Vancomycin versus placebo: cecal content lipids in high-fat-fed C57BL/6J mice

C57BL/6J mice drank vancomycin (1 g/L) or plain water from 6 weeks of age and ate a 60%-fat diet from 7 to 11 weeks. Vancomycin is poorly absorbed from the gut and mainly kills Gram-positive bacteria. Cecal contents were collected after a 2-hour fast, and lipids were measured by reversed-phase LC-MS in positive ion mode.

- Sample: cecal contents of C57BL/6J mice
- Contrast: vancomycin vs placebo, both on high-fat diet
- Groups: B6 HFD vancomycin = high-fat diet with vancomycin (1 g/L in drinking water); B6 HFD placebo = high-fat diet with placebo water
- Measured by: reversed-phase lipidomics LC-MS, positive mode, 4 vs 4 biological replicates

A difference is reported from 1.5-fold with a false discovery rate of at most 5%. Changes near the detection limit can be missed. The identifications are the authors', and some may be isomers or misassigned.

Of 110 compounds compared, 19 were higher and 20 lower in “B6 HFD vancomycin” than in “B6 HFD placebo”.

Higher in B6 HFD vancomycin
metabolite	factor	same_direction_in
SM 18:1;O2/20:0	22x	4/4
LPC 22:6	18x	4/4
LPC 14:0	16x	4/4
SM 18:1;O2/16:1	16x	4/4
SM 18:1;O2/24:1	11x	4/4
SM 18:1;O2/14:0	9.9x	4/4
SM 18:1;O2/24:0	9.4x	4/4
SM 18:1;O2/18:0	6.6x	4/4
Cer 18:1;O2/24:1	6.1x	4/4
LPC 16:1	6.1x	4/4
SM 18:1;O2/22:0	5.2x	4/4
LPC 18:2	4.4x	4/4
PE 38:6	3.9x	4/4
PE 40:6	3.8x	4/4
Cer 18:1;O2/24:0	2.7x	4/4
Cer 18:1;O2/22:0	2.3x	4/4
SM 18:1;O2/16:0	2.2x	4/4
PC 16:0_20:4	1.7x	4/4

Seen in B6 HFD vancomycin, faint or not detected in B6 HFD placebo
molecule	replicates_detected
SM 18:1;O2/22:1	4/4

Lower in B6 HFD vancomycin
molecule	factor	same_direction_in
PS 34:0	2900x	3/3
TG 51:0	17x	3/3
PS 36:1	12x	4/4
PC P-36:2 or PC O-36:3	9x	3/3
PC P-36:3 or PC O-36:4	6.7x	4/4
PC 32:2	6.5x	4/4
PE 34:0	3.4x	4/4
PC 36:0	3x	4/4
PE 38:2	2.6x	4/4
PC P-36:1 or PC O-36:2	2.6x	4/4
PE 34:2	2.3x	4/4
PE 36:4	2.1x	2/2
PC 32:1	2.1x	4/4
PC 38:3	1.9x	4/4
PC 34:3	1.7x	4/4
PC 34:2	1.7x	4/4
PC 34:1	1.7x	4/4
PC 38:4	1.6x	4/4

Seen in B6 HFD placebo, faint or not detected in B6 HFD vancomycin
compound	replicates_detected
PS 36:0	4/4
PE 32:1	4/4

Many sphingomyelins and ceramides rise, along with lysophosphatidylcholines such as LPC 22:6 and LPC 14:0. PS 34:0, PS 36:1, TG 51:0 and several ether-linked PCs fall. Each group is small and probably shared housing, so group-level differences in microbiota may contribute.